# Pseudomonas aeruginosa PA3853 Chloramphenicol acetyltransferase

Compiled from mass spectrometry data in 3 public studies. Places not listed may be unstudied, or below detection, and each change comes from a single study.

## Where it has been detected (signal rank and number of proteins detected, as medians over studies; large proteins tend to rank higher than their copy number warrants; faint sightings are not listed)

- cultured cells (Pseudomonas aeruginosa with Pseudomonas phage WCHPA-P1) | #1600 of 3400 (1 study)
- cultured cells | #2000 of 3600 (2 studies, 2000 to 2100)
- cultured cells (Pseudomonas aeruginosa with Pseudomonas phage phiKZ) | #2200 of 3300 (1 study)